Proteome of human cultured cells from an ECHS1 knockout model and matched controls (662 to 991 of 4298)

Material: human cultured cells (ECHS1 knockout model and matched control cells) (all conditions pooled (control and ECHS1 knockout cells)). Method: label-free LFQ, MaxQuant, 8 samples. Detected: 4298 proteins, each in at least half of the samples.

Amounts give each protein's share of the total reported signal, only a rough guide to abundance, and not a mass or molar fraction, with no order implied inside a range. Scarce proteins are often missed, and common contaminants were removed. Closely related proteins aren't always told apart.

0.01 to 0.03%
* ACLY (ATP-citrate synthase)
* ACP6 (Lysophosphatidic acid phosphatase type 6)
* ACSL3 (Fatty acid CoA ligase Acsl3)
* ACTL6A (Actin-like protein 6A)
* ACTN4 (Alpha-actinin-4)
* AGPS (Alkyldihydroxyacetonephosphate synthase, peroxisomal)
* AHCY (Adenosylhomocysteinase)
* AIMP1 (Aminoacyl tRNA synthase complex-interacting multifunctional protein 1)
* AIMP2 (Aminoacyl tRNA synthase complex-interacting multifunctional protein 2)
* AKAP12 (A-kinase anchor protein 12)
* ALDH2 (Aldehyde dehydrogenase, mitochondrial)
* ALG5 (Dolichyl-phosphate beta-glucosyltransferase)
* ANP32A (Acidic leucine-rich nuclear phosphoprotein 32 family member A)
* AP2B1 (AP-2 complex subunit beta)
* API5 (Apoptosis inhibitor 5)
* APOO (MICOS complex subunit MIC26)
* ARF4 (ADP-ribosylation factor 4)
* ARL8B (ADP-ribosylation factor-like protein 8B)
* ATL3 (Atlastin-3)
* ATP1B1 (Sodium/potassium-transporting ATPase subunit beta-1)
* ATP2B1 (Plasma membrane calcium-transporting ATPase 1)
* BANF1 (Barrier-to-autointegration factor)
* BCS1L (Mitochondrial chaperone BCS1)
* BPNT2 (Golgi-resident adenosine 3',5'-bisphosphate 3'-phosphatase)
* BRIX1 (Ribosome biogenesis protein BRX1 homolog)
* CAP1 (Adenylyl cyclase-associated protein 1)
* CAPZB (F-actin-capping protein subunit beta)
* CCDC51 (Mitochondrial potassium channel)
* CCT6A (T-complex protein 1 subunit zeta)
* CCT7 (T-complex protein 1 subunit eta)
* CCT8 (T-complex protein 1 subunit theta)
* CD151 (CD151 antigen)
* CD63 (CD63 antigen)
* CD9 (CD9 antigen)
* CHCHD4 (Mitochondrial intermembrane space import and assembly protein 40)
* CHD4 (Chromodomain-helicase-DNA-binding protein 4)
* CLMP (CXADR-like membrane protein)
* CLPP (ATP-dependent Clp protease proteolytic subunit, mitochondrial)
* CLPTM1L (Lipid scramblase CLPTM1L)
* CLPX (ATP-dependent clpX-like chaperone, mitochondrial)
* CMC1 (COX assembly mitochondrial protein homolog)
* CNN3 (Calponin-3)
* COA7 (Cytochrome c oxidase assembly factor 7)
* COMT (Catechol O-methyltransferase)
* COQ6 (Ubiquinone biosynthesis monooxygenase COQ6, mitochondrial)
* COTL1 (Coactosin-like protein)
* CRYZ (Quinone oxidoreductase)
* DAD1 (Dolichyl-diphosphooligosaccharide--protein glycosyltransferase subunit DAD1)
* DARS2 (Aspartate--tRNA ligase, mitochondrial)
* DAZAP1 (DAZ-associated protein 1)
* DBN1 (Drebrin)
* DDX1 (ATP-dependent RNA helicase DDX1)
* DDX17 (Probable ATP-dependent RNA helicase DDX17)
* DERL1 (Derlin-1)
* DHODH (Dihydroorotate dehydrogenase (quinone), mitochondrial)
* DHX15 (ATP-dependent RNA helicase DHX15)
* DHX30 (ATP-dependent RNA helicase DHX30)
* DNAH5 (Dynein axonemal heavy chain 5)
* DNAJA3 (DnaJ homolog subfamily A member 3, mitochondrial)
* DNAJB11 (DnaJ homolog subfamily B member 11)
* DNAJC19 (Mitochondrial import inner membrane translocase subunit TIM14)
* DNAJC9 (DnaJ homolog subfamily C member 9)
* DNM2 (Dynamin-2)
* ECH1 (Delta(3,5)-Delta(2,4)-dienoyl-CoA isomerase, mitochondrial)
* ECI2 (Enoyl-CoA delta isomerase 2)
* EFHD2 (EF-hand domain-containing protein D2)
* EHD4 (EH domain-containing protein 4)
* EIF2S1 (Eukaryotic translation initiation factor 2 subunit 1)
* EIF3L (Eukaryotic translation initiation factor 3 subunit L)
* EIF4A3 (Eukaryotic initiation factor 4A-III)
* EIF6 (Eukaryotic translation initiation factor 6)
* ELOVL1 (Very long chain fatty acid elongase 1)
* EMC2 (ER membrane protein complex subunit 2)
* EMC4 (ER membrane protein complex subunit 4)
* EMC7 (Endoplasmic reticulum membrane protein complex subunit 7)
* EPB41L3 (Band 4.1-like protein 3)
* EPHA2 (Ephrin type-A receptor 2)
* EPRS1 (Bifunctional glutamate/proline--tRNA ligase)
* ERLIN1 (Erlin-1)
* ERLIN2 (Erlin-2)
* FADS2 (Acyl-CoA 6-desaturase)
* FAU (Ubiquitin-like FUBI-ribosomal protein eS30 fusion protein)
* FBL (rRNA 2'-O-methyltransferase fibrillarin)
* FERMT2 (Fermitin family homolog 2)
* FHL1 (Four and a half LIM domains protein 1)
* FKBP1A (Peptidyl-prolyl cis-trans isomerase FKBP1A)
* FKBP2 (Peptidyl-prolyl cis-trans isomerase FKBP2)
* FKBP8 (Peptidyl-prolyl cis-trans isomerase FKBP8)
* FLNB (Filamin-B)
* FUBP3 (Far upstream element-binding protein 3)
* FUT8 (Alpha-(1,6)-fucosyltransferase)
* G3BP1 (Ras GTPase-activating protein-binding protein 1)
* GAR1 (H/ACA ribonucleoprotein complex subunit 1)
* GART (Trifunctional purine biosynthetic protein adenosine-3)
* GGH (Gamma-glutamyl hydrolase)
* GHITM (Growth hormone-inducible transmembrane protein)
* GLG1 (Golgi apparatus protein 1)
* GLO1 (Lactoylglutathione lyase)
* GLRX5 (Glutaredoxin-related protein 5, mitochondrial)
* GMPS (GMP synthase [glutamine-hydrolyzing])
* GNA11 (Guanine nucleotide-binding protein subunit alpha-11)
* GNB4 (Guanine nucleotide-binding protein subunit beta-4)
* GNPNAT1 (Glucosamine 6-phosphate N-acetyltransferase)
* GRHPR (Glyoxylate reductase/hydroxypyruvate reductase)
* HAX1 (HCLS1-associated protein X-1)
* HCCS (Holocytochrome c-type synthase)
* HDAC2 (Histone deacetylase 2)
* HIGD2A (HIG1 domain family member 2A, mitochondrial)
* HLA-C (HLA class I histocompatibility antigen, C alpha chain)
* HMOX2 (Heme oxygenase 2)
* HNRNPDL (Heterogeneous nuclear ribonucleoprotein D-like)
* HNRNPH2 (Heterogeneous nuclear ribonucleoprotein H2)
* HNRNPUL2 (Heterogeneous nuclear ribonucleoprotein U-like protein 2)
* HTRA2 (Serine protease HTRA2, mitochondrial)
* IARS2 (Isoleucine--tRNA ligase, mitochondrial)
* ICAM1 (Intercellular adhesion molecule 1)
* IDH3G (Isocitrate dehydrogenase [NAD] subunit gamma, mitochondrial)
* IGF2BP1 (Insulin-like growth factor 2 mRNA-binding protein 1)
* IGF2BP3 (Insulin-like growth factor 2 mRNA-binding protein 3)
* INSR (Insulin receptor)
* IPO5 (Importin-5)
* ISOC2 (Isochorismatase domain-containing protein 2)
* ITGAV (Integrin alpha-V)
* IVD (Isovaleryl-CoA dehydrogenase, mitochondrial)
* KARS1 (Lysine--tRNA ligase)
* KDSR (3-ketodihydrosphingosine reductase)
* KGD4 (Alpha-ketoglutarate dehydrogenase component 4)
* KPNA4 (Importin subunit alpha-3)
* L2HGDH (L-2-hydroxyglutarate dehydrogenase, mitochondrial)
* LAMP2 (Lysosome-associated membrane glycoprotein 2)
* LBR (Delta(14)-sterol reductase LBR)
* LCLAT1 (Lysocardiolipin acyltransferase 1)
* LGALS3 (Galectin-3)
* LPCAT1 (Lysophosphatidylcholine acyltransferase 1)
* LYPLA1 (Acyl-protein thioesterase 1)
* M6PR (Cation-dependent mannose-6-phosphate receptor)
* MAGT1 (Dolichyl-diphosphooligosaccharide--protein glycosyltransferase subunit MAGT1)
* MAPRE1 (Microtubule-associated protein RP/EB family member 1)
* MARCHF5 (E3 ubiquitin-protein ligase MARCHF5)
* MARS1 (Methionine--tRNA ligase, cytoplasmic)
* MBD2 (Methyl-CpG-binding domain protein 2)
* MCCC2 (Methylcrotonoyl-CoA carboxylase beta chain, mitochondrial)
* MCTS1 (Malignant T-cell-amplified sequence 1)
* MCU (Calcium uniporter protein, mitochondrial)
* MFF (Mitochondrial fission factor)
* MICOS10 (MICOS complex subunit MIC10)
* MMP1 (Interstitial collagenase)
* MOGS (Mannosyl-oligosaccharide glucosidase)
* MPDU1 (Mannose-P-dolichol utilization defect 1 protein)
* MPV17 (Mitochondrial inner membrane protein Mpv17)
* MRPL1 (Large ribosomal subunit protein uL1m)
* MRPL10 (Large ribosomal subunit protein uL10m)
* MRPL11 (Large ribosomal subunit protein uL11m)
* MRPL19 (Large ribosomal subunit protein bL19m)
* MRPL21 (Large ribosomal subunit protein bL21m)
* MRPL23 (Large ribosomal subunit protein uL23m)
* MRPL24 (Large ribosomal subunit protein uL24m)
* MRPL3 (Large ribosomal subunit protein uL3m)
* MRPL32 (Large ribosomal subunit protein bL32m)
* MRPL37 (Large ribosomal subunit protein mL37)
* MRPL38 (Large ribosomal subunit protein mL38)
* MRPL39 (Large ribosomal subunit protein mL39)
* MRPL4 (Large ribosomal subunit protein uL4m)
* MRPL44 (Large ribosomal subunit protein mL44)
* MRPL45 (Large ribosomal subunit protein mL45)
* MRPL49 (Large ribosomal subunit protein mL49)
* MRPL53 (Large ribosomal subunit protein mL53)
* MRPS17 (Small ribosomal subunit protein uS17m)
* MRPS18B (Small ribosomal subunit protein mS40)
* MRPS22 (Small ribosomal subunit protein mS22)
* MRPS27 (Small ribosomal subunit protein mS27)
* MRPS34 (Small ribosomal subunit protein mS34)
* MRPS35 (Small ribosomal subunit protein mS35)
* MRPS9 (Small ribosomal subunit protein uS9m)
* MRRF (Ribosome-recycling factor, mitochondrial)
* MT-CO1 (Cytochrome c oxidase subunit 1)
* MTCH1 (Mitochondrial carrier homolog 1)
* MTPAP (Poly(A) RNA polymerase, mitochondrial)
* MYDGF (Myeloid-derived growth factor)
* MYH10 (Myosin-10)
* MYO19 (Unconventional myosin-XIX)
* MYO1B (Unconventional myosin-Ib)
* NAMPT (Nicotinamide phosphoribosyltransferase)
* NCOR1 (Nuclear receptor corepressor 1)
* NDUFA12 (NADH dehydrogenase [ubiquinone] 1 alpha subcomplex subunit 12)
* NDUFA2 (NADH dehydrogenase [ubiquinone] 1 alpha subcomplex subunit 2)
* NDUFA5 (NADH dehydrogenase [ubiquinone] 1 alpha subcomplex subunit 5)
* NDUFA6 (NADH dehydrogenase [ubiquinone] 1 alpha subcomplex subunit 6)
* NDUFA7 (NADH dehydrogenase [ubiquinone] 1 alpha subcomplex subunit 7)
* NDUFAF3 (NADH dehydrogenase [ubiquinone] 1 alpha subcomplex assembly factor 3)
* NDUFB11 (NADH dehydrogenase [ubiquinone] 1 beta subcomplex subunit 11, mitochondrial)
* NDUFB3 (NADH dehydrogenase [ubiquinone] 1 beta subcomplex subunit 3)
* NDUFB4 (NADH dehydrogenase [ubiquinone] 1 beta subcomplex subunit 4)
* NDUFB7 (NADH dehydrogenase [ubiquinone] 1 beta subcomplex subunit 7)
* NDUFC2/NDUFC2-KCTD14 (NADH dehydrogenase [ubiquinone] 1 subunit C2)
* NDUFS5 (NADH dehydrogenase [ubiquinone] iron-sulfur protein 5)
* NOMO2/NOMO3 (BOS complex subunit NOMO2)
* NOP56 (Nucleolar protein 56)
* NOP58 (Nucleolar protein 58)
* NUP155 (Nuclear pore complex protein Nup155)
* PABPC4 (Polyadenylate-binding protein 4)
* PC (Pyruvate carboxylase, mitochondrial)
* PDHX (Pyruvate dehydrogenase protein X component, mitochondrial)
* PELP1 (Proline-, glutamic acid- and leucine-rich protein 1)
* PEPD (Xaa-Pro dipeptidase)
* PFKP (ATP-dependent 6-phosphofructokinase, platelet type)
* PGRMC2 (Membrane-associated progesterone receptor component 2)
* PIN4 (Peptidyl-prolyl cis-trans isomerase NIMA-interacting 4)
* PLAUR (Urokinase plasminogen activator surface receptor)
* PMPCA (Mitochondrial-processing peptidase subunit alpha)
* PNPT1 (Polyribonucleotide nucleotidyltransferase 1, mitochondrial)
* POFUT1 (GDP-fucose protein O-fucosyltransferase 1)
* PPA1 (Inorganic pyrophosphatase)
* PPP2R1A (Serine/threonine-protein phosphatase 2A 65 kDa regulatory subunit A alpha isoform)
* PPT1 (Palmitoyl-protein thioesterase 1)
* PRDX2 (Peroxiredoxin-2)
* PRDX4 (Peroxiredoxin-4)
* PREB (Guanine nucleotide-exchange factor SEC12)
* PRNP (Major prion protein)
* PRPF8 (Pre-mRNA-processing-splicing factor 8)
* PSMA4 (Proteasome subunit alpha type-4)
* PSMA5 (Proteasome subunit alpha type-5)
* PSMB2 (Proteasome subunit beta type-2)
* PTCD3 (Small ribosomal subunit protein mS39)
* RAB31 (Ras-related protein Rab-31)
* RAB35 (Ras-related protein Rab-35)
* RAB5A (Ras-related protein Rab-5A)
* RAB8A (Ras-related protein Rab-8A)
* RAE1 (mRNA export factor RAE1)
* RALY (RNA-binding protein Raly)
* RARS1 (Arginine--tRNA ligase, cytoplasmic)
* RBM14 (RNA-binding protein 14)
* RCN1 (Reticulocalbin-1)
* RDX (Radixin)
* RER1 (Protein RER1)
* RIF1 (Telomere-associated protein RIF1)
* RMDN1 (Regulator of microtubule dynamics protein 1)
* RMDN3 (Regulator of microtubule dynamics protein 3)
* RPL38 (Large ribosomal subunit protein eL38)
* RPL39P5/RPL39 (Putative ribosomal protein eL39-like 5)
* RPS10/RPS10P5 (Small ribosomal subunit protein eS10)
* RPS15 (Small ribosomal subunit protein uS19)
* RPS19 (Small ribosomal subunit protein eS19)
* RPS24 (Small ribosomal subunit protein eS24)
* RPS29 (Small ribosomal subunit protein uS14)
* RRAS (Ras-related protein R-Ras)
* RRBP1 (Ribosome-binding protein 1)
* RSL1D1 (Ribosomal L1 domain-containing protein 1)
* RTN3 (Reticulon-3)
* SCAMP1 (Secretory carrier-associated membrane protein 1)
* SCARB2 (Lysosome membrane protein 2)
* SCCPDH (Saccharopine dehydrogenase-like oxidoreductase)
* SDHC (Succinate dehydrogenase cytochrome b560 subunit, mitochondrial)
* SDHD (Succinate dehydrogenase [ubiquinone] cytochrome b small subunit, mitochondrial)
* SEC62 (Translocation protein SEC62)
* SEC63 (Translocation protein SEC63 homolog)
* SEPHS1 (Selenide, water dikinase 1)
* SEPTIN2 (Septin-2)
* SERPINE1 (Plasminogen activator inhibitor 1)
* SF3B2 (Splicing factor 3B subunit 2)
* SF3B4 (Splicing factor 3B subunit 4)
* SFXN4 (Sideroflexin-4)
* SIGMAR1 (Sigma non-opioid intracellular receptor 1)
* SLC25A10 (Mitochondrial dicarboxylate carrier)
* SLC25A32 (Solute carrier family 25 member 32)
* SLC25A4 (ADP/ATP translocase 1)
* SLC39A7 (Zinc transporter SLC39A7)
* SLC4A7 (Sodium bicarbonate cotransporter 3)
* SMARCA5 (SWI/SNF-related matrix-associated actin-dependent regulator of chromatin subfamily A member 5)
* SMC1A (Structural maintenance of chromosomes protein 1A)
* SMC3 (Structural maintenance of chromosomes protein 3)
* SMPD4 (Sphingomyelin phosphodiesterase 4)
* SNRNP70 (U1 small nuclear ribonucleoprotein 70 kDa)
* SNRPF (Small nuclear ribonucleoprotein F)
* SNRPG/SNRPGP15 (Small nuclear ribonucleoprotein G)
* SOD1 (Superoxide dismutase [Cu-Zn])
* SON (Protein SON)
* SORD (Sorbitol dehydrogenase)
* SPCS2 (Signal peptidase complex subunit 2)
* SPCS3 (Signal peptidase complex subunit 3)
* SPTBN1 (Spectrin beta chain, non-erythrocytic 1)
* SPTLC1 (Serine palmitoyltransferase 1)
* SRSF1 (Serine/arginine-rich splicing factor 1)
* SSRP1 (FACT complex subunit SSRP1)
* STIP1 (Stress-induced-phosphoprotein 1)
* STX4 (Syntaxin-4)
* SUCLG2 (Succinate--CoA ligase [GDP-forming] subunit beta, mitochondrial)
* SUPT16H (FACT complex subunit SPT16)
* SYNJ2BP (Synaptojanin-2-binding protein)
* TAMM41 (Phosphatidate cytidylyltransferase, mitochondrial)
* THEM6 (Protein THEM6)
* THOC1 (THO complex subunit 1)
* TIMM13 (Mitochondrial import inner membrane translocase subunit Tim13)
* TIMM22 (Mitochondrial import inner membrane translocase subunit Tim22)
* TIMM23/TIMM23B (Mitochondrial import inner membrane translocase subunit Tim23)
* TJP1 (Tight junction protein 1)
* TMEM126A (Transmembrane protein 126A)
* TMEM167A (Protein kish-A)
* TMEM41B (Transmembrane protein 41B)
* TMEM43 (Transmembrane protein 43)
* TMEM59 (Transmembrane protein 59)
* TMEM70 (Transmembrane protein 70, mitochondrial)
* TOMM7 (Mitochondrial import receptor subunit TOM7 homolog)
* TPBG (Trophoblast glycoprotein)
* TRAM1 (Translocating chain-associated membrane protein 1)
* TUBA1A/TUBA3D/TUBA3C/… (Tubulin alpha-1A chain)
* TXN (Thioredoxin)
* U2AF1/U2AF1L4 (Splicing factor U2AF 35 kDa subunit)
* UBE2I (SUMO-conjugating enzyme UBC9)
* UBE2L3/UBE2L5 (Ubiquitin-conjugating enzyme E2 L3)
* UBE2M (NEDD8-conjugating enzyme Ubc12)
* UBE2N/UBE2NL (Ubiquitin-conjugating enzyme E2 N)
* UBE2V2 (Ubiquitin-conjugating enzyme E2 variant 2)
* UCHL1 (Ubiquitin carboxyl-terminal hydrolase isozyme L1)
* UGGT1 (UDP-glucose:glycoprotein glucosyltransferase 1)
* UMPS (Uridine 5'-monophosphate synthase)
* VCL (Vinculin)
* VKORC1 (Vitamin K epoxide reductase complex subunit 1)
* VKORC1L1 (Vitamin K epoxide reductase complex subunit 1-like protein 1)
* WARS1 (Tryptophan--tRNA ligase, cytoplasmic)
* WDR1 (WD repeat-containing protein 1)
* WDR36 (WD repeat-containing protein 36)
* WDR43 (WD repeat-containing protein 43)
* WLS (Protein wntless homolog)
* XPNPEP3 (Xaa-Pro aminopeptidase 3)
* XPO1 (Exportin-1)
* YARS1 (Tyrosine--tRNA ligase, cytoplasmic)
* YARS2 (Tyrosine--tRNA ligase, mitochondrial)
* YWHAB (14-3-3 protein beta/alpha)
* ZMPSTE24 (CAAX prenyl protease 1 homolog)